EIF2S1 (Eukaryotic translation initiation factor 2 subunit 1) in Homo sapiens [P05198] (entries 1 to 295 of 1180)

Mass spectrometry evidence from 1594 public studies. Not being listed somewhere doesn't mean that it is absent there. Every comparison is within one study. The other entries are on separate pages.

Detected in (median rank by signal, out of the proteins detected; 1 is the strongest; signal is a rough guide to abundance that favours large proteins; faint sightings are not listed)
• osteosarcoma cells | rank 150 of 7100 (1 study)
• giant cell tumor of bone cells | rank 180 of 7000 (1 study)
• bladder cancer cell lines | rank 150 of 4900 (1 study)
• NCI-H1568 cells | rank 180 of 7200 (1 study)
• 1321N1 cells | rank 240 of 11000 (1 study)
• HaCaT cells (Homo sapiens with Human alphaherpesvirus 1) | rank 170 of 5800 (1 study)
• SW480 and SW620 cells | rank 150 of 3700 (1 study)
• H1975 cells | rank 140 of 3000 (1 study)
• SCC13 cells | rank 170 of 4400 (1 study)
• BLM cells | rank 220 of 7700 (1 study)
• U1 cells (Homo sapiens with Human immunodeficiency virus 1) | rank 210 of 6400 (1 study)
• PC-3 and PC-3M cells | rank 140 of 2600 (1 study)
• SW1463 cells | rank 260 of 8600 (1 study)
• DU145 cells | rank 220 of 6200 (2 studies, 150 to 300)
• SK-MEL-147 cells | rank 250 of 8000 (1 study)
• NCI-H1975 cells | rank 210 of 5500 (2 studies, 190 to 240)
• Flp-In T-REx 293 cells | rank 260 of 8300 (1 study)
• PC-3 cells | rank 220 of 5800 (10 studies, middle half 180 to 260)
• lymphoma cell lines | rank 280 of 9100 (1 study)
• KM12SM cells | rank 250 of 6700 (1 study)
• CD4+ CAR-T cells | rank 220 of 5100 (1 study)
• WM239A cells | rank 260 of 7200 (1 study)
• placenta barrier model | rank 260 of 7000 (1 study)
• EA.hy926 cells | rank 270 of 7900 (2 studies, 240 to 310)
• kidney tubular epithelial cells | rank 300 of 9200 (1 study)
• OECM-1 cells | rank 260 of 6700 (1 study)
• limbal epithelial stem cells | rank 200 of 4100 (1 study)
• SNU-387 cells | rank 250 of 6300 (2 studies, 100 to 410)
• HEK293 Flp-In cells | rank 290 of 8400 (1 study)
• AGS cells | rank 230 of 5300 (3 studies, 200 to 260)
• OPM-2 cells | rank 300 of 8100 (1 study)
• A549 cells (Homo sapiens with Influenza A virus) | rank 280 of 7100 (4 studies, 240 to 650)
• KM12C cells | rank 280 of 6800 (1 study)
• A431 cells | rank 270 of 6200 (4 studies, 190 to 360)
• HUVEC-CS cells | rank 270 of 5900 (1 study)
• urothelial tumor cells | rank 220 of 3700 (1 study)
• cultured cancer cells | rank 330 of 8300 (1 study)
• imBMEP-A cells | rank 220 of 3500 (1 study)
• DAOY cells | rank 280 of 5900 (2 studies, 250 to 320)
• U2OS cells | rank 260 of 4800 (20 studies, middle half 180 to 410)
• SaOS-2 cells | rank 270 of 5400 (2 studies, 260 to 280)
• LS180 cells | rank 390 of 11000 (1 study)
• trophectoderm-like cells | rank 350 of 8600 (1 study)
• patient-derived tumoroids | rank 310 of 6600 (1 study)
• IMR-90 cells | rank 330 of 7500 (1 study)
• H460 cells | rank 260 of 4800 (2 studies, 180 to 350)
• tumor pericytes | rank 290 of 5600 (1 study)
• PSN1 cells | rank 360 of 8900 (1 study)
• 143B cells | rank 260 of 4500 (1 study)
• cervical squamous cell carcinoma cells | rank 310 of 6300 (1 study)
• H1688 cells | rank 180 of 2200 (1 study)
• osteoblasts | rank 330 of 7100 (1 study)
• SK-MEL-2 cells | rank 320 of 6600 (1 study)
• HK-2 cells (Homo sapiens with Severe acute respiratory syndrome coronavirus 2) | rank 260 of 4300 (1 study)
• JeKo-1 cells | rank 300 of 5500 (1 study)
• LP-1 cells | rank 360 of 8100 (1 study)
• MFM223 and MDA-MB-231 cells | rank 340 of 6900 (1 study)
• jejunal enteroids | rank 340 of 6700 (1 study)
• EGI-1 cells | rank 310 of 5800 (1 study)
• RERF-LC-KJ cells | rank 240 of 3300 (1 study)
• NCI-H2030 cells | rank 310 of 5600 (2 studies, 260 to 370)
• T-REx-293 cells | rank 350 of 7100 (2 studies, 330 to 380)
• SW480 cells | rank 340 of 6500 (9 studies, middle half 230 to 360)
• Flp-In 293 cells | rank 370 of 7700 (1 study)
• H4 neuroglioma cells | rank 250 of 3500 (1 study)
• urothelial tumoroids | rank 260 of 3800 (1 study)
• JSQ-3 cells | rank 240 of 3300 (1 study)
• U937 cells | rank 310 of 5400 (6 studies, 220 to 490)
• SKOV3-IP1 cells | rank 340 of 6300 (1 study)
• RKO cells | rank 310 of 5200 (9 studies, middle half 240 to 340)
• hematopoietic stem cells | rank 250 of 3500 (1 study)
• HT-1080 cells | rank 310 of 5000 (5 studies, 220 to 480)
• intrahepatic cholangiocarcinoma cell lines | rank 220 of 2700 (1 study)
• LN-229 cells | rank 190 of 2000 (2 studies, 190 to 200)
• AC16 cells | rank 350 of 6500 (2 studies, 320 to 390)
• HUVEC | rank 340 of 6000 (7 studies, 270 to 720)
• Hs 578T cells | rank 330 of 5600 (2 studies, 240 to 420)
• cancer cell lines | rank 370 of 6900 (2 studies, 220 to 520)
• SCaBER cells | rank 320 of 5400 (1 study)
• H1299 cells | rank 380 of 7300 (3 studies, 190 to 610)
• gastric cancer cell lines | rank 380 of 7500 (1 study)
• lentoid bodies | rank 420 of 8700 (1 study)
• pluripotent stem cells | rank 340 of 5600 (1 study)
• NCI-H23 cells | rank 330 of 5400 (2 studies, 270 to 400)
• TEX cells | rank 370 of 6800 (1 study)
• HEK293A cells | rank 300 of 4400 (1 study)
• OVCAR-8 cells | rank 350 of 6000 (3 studies, 330 to 640)
• BPH1 cells | rank 180 of 1600 (1 study)
• cultured breast cell line | rank 380 of 6900 (1 study)
• HAP1 cells | rank 380 of 7000 (12 studies, middle half 340 to 430)
• T47D cells | rank 300 of 4300 (8 studies, middle half 280 to 400)
• A375R cells | rank 340 of 5600 (1 study)
• A2780 cells | rank 360 of 6100 (4 studies, 300 to 660)
• memory T cells | rank 340 of 5500 (1 study)
• U-87 MG cells | rank 330 of 5200 (4 studies, 240 to 420)
• H1792 cells | rank 250 of 2900 (1 study)
• LNCaP AI cells | rank 380 of 6700 (1 study)
• OE33 cells | rank 320 of 4600 (2 studies, 300 to 330)
• COR-L24 cells | rank 430 of 8500 (1 study)
• N/TERT keratinocytes | rank 320 of 4700 (1 study)
• 293T cells (Homo sapiens with Severe acute respiratory syndrome coronavirus 2) | rank 410 of 7600 (1 study)
• MIA PaCa-2 cells | rank 340 of 5100 (13 studies, middle half 310 to 370)
• CD8+ CAR-T cells | rank 380 of 6400 (1 study)
• C-28/I2 cells | rank 290 of 3800 (1 study)
• H4 cells | rank 340 of 5100 (1 study)
• A673 cells | rank 370 of 5900 (2 studies, 350 to 390)
• exocrine pancreas | rank 370 of 5800 (2 studies, 240 to 490)
• SK-N-SH cells (Homo sapiens with Severe acute respiratory syndrome coronavirus 2) | rank 330 of 4600 (1 study)
• low-grade serous ovarian cancer cells | rank 280 of 3400 (1 study)
• pancreatic cancer cells | rank 380 of 6300 (3 studies, 150 to 890)
• ERα-CALUX cells | rank 330 of 4700 (1 study)
• enteroids | rank 390 of 6300 (1 study)
• naive pluripotent stem cells | rank 320 of 4300 (1 study)
• KBM-7 cells | rank 430 of 7500 (1 study)
• LX-2 cells | rank 420 of 7300 (2 studies, 350 to 490)
• UM-UC-3 cells | rank 320 of 4100 (2 studies, 290 to 340)
• DKFZ-BT40 cells | rank 370 of 5600 (1 study)
• SU.86.86 cells | rank 440 of 7900 (1 study)
• Patu-T cells | rank 260 of 2800 (1 study)
• A431/CCKBR cells | rank 290 of 3500 (1 study)
• HBEC3-KT cells | rank 340 of 4600 (1 study)
• PNT1A cells | rank 360 of 5300 (1 study)
• NCI-H1650 cells | rank 290 of 3300 (1 study)
• A375 cells | rank 370 of 5600 (16 studies, middle half 320 to 440)
• Kasumi-1 cells | rank 330 of 4500 (3 studies, 260 to 620)
• breast cell lines | rank 240 of 2300 (1 study)
• kidney tubules | rank 350 of 5000 (1 study)
• LS1034 cells | rank 440 of 7900 (1 study)
• RC-K8 cells | rank 440 of 7800 (1 study)
• CCRF-CEM cells | rank 300 of 3600 (1 study)
• A1847 cells | rank 330 of 4400 (1 study)
• cholangiocytes | rank 440 of 7500 (1 study)
• SiHa cells (Homo sapiens with Human papillomavirus type 16) | rank 320 of 3900 (1 study)
• DLD-1 cells | rank 310 of 3800 (9 studies, middle half 300 to 350)
• pleura | rank 380 of 5500 (1 study)
• SIG-M5 cells | rank 390 of 5800 (1 study)
• K562 cells | rank 390 of 5900 (24 studies, middle half 280 to 520)
• Jurkat cells | rank 380 of 5600 (19 studies, middle half 320 to 500)
• HFFF2 cells (Homo sapiens with Human betaherpesvirus 5) | rank 420 of 6800 (1 study)
• MOLT-4 cells | rank 390 of 5600 (2 studies, 290 to 480)
• umbilical vein endothelial cells | rank 330 of 4100 (6 studies, 280 to 760)
• RD cells (Homo sapiens with Enterovirus A71) | rank 260 of 2600 (1 study)
• OE19 cells | rank 300 of 3200 (1 study)
• 451Lu cells | rank 330 of 4000 (1 study)
• MM6 cells | rank 400 of 5900 (1 study)
• ChiPS4 cells | rank 330 of 3900 (1 study)
• neuroepithelial stem cells | rank 300 of 3200 (1 study)
• valve interstitial cells | rank 460 of 7600 (1 study)
• UT-7 cells | rank 400 of 5900 (1 study)
• BJ-5ta cells | rank 420 of 6400 (1 study)
• SK-N-BE(2) cells | rank 430 of 6600 (2 studies, 390 to 470)
• Mono-Mac-6 cells | rank 410 of 6000 (1 study)
• HCT116 cells | rank 380 of 5100 (34 studies, middle half 300 to 510)
• MD55A3 cells | rank 470 of 7700 (1 study)
• fibroblasts (Homo sapiens with Murine respirovirus) | rank 460 of 7300 (1 study)
• D283 Med cells | rank 530 of 9600 (1 study)
• bone marrow reticulocytes | rank 220 of 1700 (1 study)
• THP-1 cells (Homo sapiens with Semliki Forest virus) | rank 380 of 4900 (1 study)
• Panc-1 cells | rank 400 of 5600 (8 studies, middle half 350 to 470)
• Ramos cells | rank 360 of 4500 (5 studies, 230 to 460)
• SU-DIPGXIII cells | rank 280 of 2600 (1 study)
• colon cancer cells | rank 420 of 6100 (1 study)
• HMy2.C1R cells | rank 480 of 7700 (1 study)
• SW48 cells | rank 320 of 3400 (1 study)
• astrocytes (Homo sapiens with Severe acute respiratory syndrome coronavirus 2) | rank 410 of 5600 (1 study)
• SUM159PT cells | rank 410 of 5600 (6 studies, 98 to 730)
• HFF-1 cells (Homo sapiens with Human betaherpesvirus 5) | rank 390 of 5100 (1 study)
• SCC61 cells | rank 320 of 3300 (1 study)
• SK-N-BE(2) cells (Homo sapiens with Human alphaherpesvirus 3) | rank 410 of 5600 (1 study)
• dental pulp stem cells | rank 360 of 4400 (1 study)
• Ewing sarcoma xenograft tumors (Homo sapiens with Mus musculus) | rank 410 of 5600 (1 study)
• LNCaP-abl cells | rank 240 of 1900 (1 study)
• MCF7-TR cells | rank 310 of 3100 (1 study)
• naive T cells | rank 410 of 5400 (1 study)
• A549 cells | rank 430 of 6200 (31 studies, middle half 380 to 570)
• Huh1 cells | rank 430 of 5900 (2 studies, 350 to 500)
• HLE-B3 cells | rank 380 of 4600 (1 study)
• HEK293T cells (Homo sapiens with Severe acute respiratory syndrome coronavirus 2) | rank 400 of 5200 (1 study)
• WPMY-1 cells | rank 310 of 3100 (1 study)
• reticulocytes | rank 190 of 1200 (1 study)
• urothelial cells (Homo sapiens with BK polyomavirus) | rank 490 of 7500 (1 study)
• U251 cells | rank 410 of 5400 (3 studies, 310 to 710)
• LPS141 cells | rank 460 of 6600 (1 study)
• OVCAR-3 cells | rank 480 of 7300 (3 studies, 360 to 1100)
• HMC3 cells | rank 500 of 8100 (2 studies, 420 to 590)
• SW620 cells | rank 400 of 5000 (6 studies, 240 to 640)
• GAMG cells | rank 470 of 7000 (2 studies, 290 to 650)
• SW1990 cells | rank 470 of 7000 (1 study)
• medulloblastoma tumor | rank 520 of 8300 (1 study)
• Huh7 cells (Homo sapiens with Severe acute respiratory syndrome coronavirus 2) | rank 440 of 5900 (2 studies, 380 to 490)
• alveolar type 2 epithelial cells | rank 290 of 2600 (1 study)
• trophoblast stem cells | rank 410 of 5200 (2 studies, 390 to 430)
• KM12 cells | rank 420 of 5500 (2 studies, 350 to 490)
• PL45 cells | rank 280 of 2500 (1 study)
• H292 cells | rank 230 of 1700 (1 study)
• Mast97 cells | rank 530 of 8700 (1 study)
• ECRF24 cells | rank 330 of 3300 (1 study)
• astrocytes | rank 360 of 4000 (3 studies, 270 to 360)
• ABC-1 cells | rank 330 of 3300 (1 study)
• NLF cells | rank 340 of 3600 (1 study)
• MDA-MB-231 cells | rank 370 of 4100 (40 studies, middle half 280 to 460)
• NBL-S cells | rank 360 of 3900 (1 study)
• LN-18 cells | rank 280 of 2300 (1 study)
• fibroblasts | rank 440 of 5700 (6 studies, 230 to 1000)
• urothelial cells | rank 500 of 7500 (1 study)
• SH-SY5Y cells | rank 490 of 7100 (16 studies, middle half 440 to 590)
• THP-1 macrophages (Homo sapiens with Vaccinia virus) | rank 490 of 7200 (1 study)
• lymphoblastoid cells | rank 350 of 3600 (2 studies, 200 to 500)
• Huh7 cells (Homo sapiens with MERS coronavirus) | rank 480 of 6900 (1 study)
• KYSE-270 cells | rank 530 of 8300 (1 study)
• WM-266-4 cells | rank 290 of 2500 (1 study)
• ACH-3P cells | rank 300 of 2600 (1 study)
• TIG-3 cells | rank 480 of 6700 (1 study)
• HFFF2 cells | rank 480 of 6700 (1 study)
• KARPAS-45 cells | rank 340 of 3400 (1 study)
• neural stem cells | rank 540 of 8400 (2 studies, 320 to 760)
• HFFF-TERT fibroblasts (Homo sapiens with Human betaherpesvirus 5) | rank 490 of 7000 (2 studies, 330 to 660)
• HPAF-II cells | rank 310 of 2700 (3 studies, 200 to 440)
• MAST109 cells | rank 550 of 8700 (1 study)
• RS4;11 cells | rank 450 of 5800 (1 study)
• KG-1a cells | rank 460 of 6000 (1 study)
• A549-hACE2 cells | rank 490 of 6700 (1 study)
• NCI-H838 cells | rank 330 of 3100 (1 study)
• A549-hACE2 cells (Homo sapiens with Severe acute respiratory syndrome coronavirus 2) | rank 490 of 6700 (1 study)
• skin organoid epidermis | rank 500 of 7100 (1 study)
• astrocytes (Homo sapiens with Human immunodeficiency virus 1 with Severe acute respiratory syndrome coronavirus 2) | rank 450 of 5600 (1 study)
• SK-MEL-239 cells | rank 410 of 4700 (1 study)
• Burkitt lymphoma tumor | rank 420 of 4900 (1 study)
• OCI-AML2 cells | rank 440 of 5200 (2 studies, 320 to 550)
• PL-21 cells | rank 460 of 5700 (1 study)
• SNU-C5 cells (Homo sapiens with Escherichia coli) | rank 580 of 9100 (1 study)
• bone marrow plasma cells | rank 420 of 4900 (2 studies, 320 to 530)
• dermal microvascular endothelial cells | rank 500 of 6700 (2 studies, 450 to 540)
• LS174T cells | rank 420 of 4700 (2 studies, 320 to 520)
• PEER cells | rank 350 of 3400 (1 study)
• HPB-ALL cells | rank 350 of 3200 (1 study)
• CHME3 cells | rank 380 of 3800 (1 study)
• BxPC-3 cells | rank 360 of 3300 (3 studies, 260 to 360)
• bone marrow mesenchymal stem cells | rank 390 of 4000 (3 studies, 220 to 470)
• LOUCY cells | rank 370 of 3600 (1 study)
• peripheral blood mononuclear cells | rank 480 of 5900 (5 studies, 370 to 840)
• KCNR cells | rank 580 of 8700 (1 study)
• SK-N-BE(2)-C cells | rank 420 of 4700 (1 study)
• fibroblasts (Homo sapiens with human cytomegalovirus) | rank 500 of 6600 (1 study)
• Huh7 cells | rank 500 of 6500 (14 studies, middle half 430 to 570)
• JHOC-5 cells | rank 510 of 6900 (2 studies, 490 to 540)
• HPDE cells | rank 310 of 2500 (1 study)
• SNU-C5 cells | rank 560 of 8000 (1 study)
• pheochromocytoma cells | rank 380 of 3600 (1 study)
• A549 cells (Homo sapiens with Human adenovirus C serotype 5) | rank 470 of 5600 (1 study)
• RPTEC/TERT1 cells | rank 360 of 3300 (2 studies, 350 to 380)
• A549 cells (Homo sapiens with Influenza B virus) | rank 460 of 5300 (1 study)
• HGEK-16 gingival keratinocytes (Homo sapiens with Aggregatibacter actinomycetemcomitans) | rank 360 of 3300 (1 study)
• HEL92.1.7 cells | rank 480 of 5800 (1 study)
• MV4-11 cells | rank 500 of 6300 (6 studies, 370 to 840)
• OMM2.5 cells | rank 360 of 3400 (1 study)
• EOL-1 cells | rank 490 of 5900 (1 study)
• KG-1 cells | rank 500 of 6000 (1 study)
• T24 cells | rank 420 of 4400 (4 studies, 290 to 540)
• BT-549 cells | rank 490 of 5900 (4 studies, 170 to 520)
• HFFF-TERT fibroblasts (Homo sapiens with Vaccinia virus) | rank 530 of 6900 (2 studies, 480 to 590)
• SNU-423 cells | rank 520 of 6600 (1 study)
• Merkel cell carcinoma xenograft tumor (Homo sapiens with Mus musculus) | rank 670 of 11000 (1 study)
• HEK293 cells | rank 470 of 5400 (53 studies, middle half 390 to 550)
• Caco-2 cells (Homo sapiens with Severe acute respiratory syndrome coronavirus 2) | rank 460 of 5100 (4 studies, 260 to 560)
• BE(2)-C cells | rank 480 of 5400 (2 studies, 240 to 720)
• QBI-293 cells | rank 540 of 7000 (1 study)
• brain microvascular endothelial cells | rank 450 of 4900 (5 studies, 420 to 510)
• testis | rank 490 of 5700 (1 study)
• SUP-T1 cells | rank 340 of 2700 (2 studies, 280 to 400)
• A549-ACE2 cells | rank 490 of 5700 (3 studies, 430 to 540)
• blastocyst | rank 490 of 5800 (1 study)
• lung adenocarcinoma cells | rank 490 of 5600 (3 studies, 130 to 800)
• HD-MB03 cells | rank 430 of 4300 (2 studies, 390 to 460)
• Expi293F cells | rank 380 of 3400 (1 study)
• OCI-AML5 cells | rank 500 of 5900 (1 study)
• A-498 cells | rank 480 of 5300 (2 studies, 470 to 490)
• differentiated neurons | rank 370 of 3200 (1 study)
• liver sinusoidal endothelial cells | rank 540 of 6800 (1 study)
• SK-HEP-1 cells | rank 400 of 3600 (1 study)
• NT2 cells | rank 520 of 6100 (2 studies, 340 to 690)
• pancreas | rank 400 of 3600 (6 studies, 200 to 1000)
• endothelial colony forming cells | rank 600 of 8300 (1 study)
• Calu-3 cells (Homo sapiens with Severe acute respiratory syndrome coronavirus 2) | rank 570 of 7400 (4 studies, 410 to 580)
• MDA-MB-468 cells | rank 500 of 5600 (5 studies, 400 to 580)
• ACHN cells | rank 390 of 3400 (1 study)
• RMG-1 cells | rank 340 of 2500 (1 study)
• T cells | rank 410 of 3700 (7 studies, 190 to 640)
• HL-60 cells | rank 450 of 4600 (6 studies, 240 to 820)
• skin dermal-epidermal junction | rank 200 of 920 (1 study)
• THP-1 cells (Homo sapiens with Mycobacterium marinum) | rank 370 of 3100 (1 study)
• iPSC-derived midbrain progenitor cells | rank 550 of 6700 (1 study)
• P12-ICHIKAWA cells | rank 390 of 3300 (1 study)
• LM3 cells | rank 490 of 5300 (1 study)
• prostate cancer cells | rank 450 of 4500 (4 studies, 300 to 590)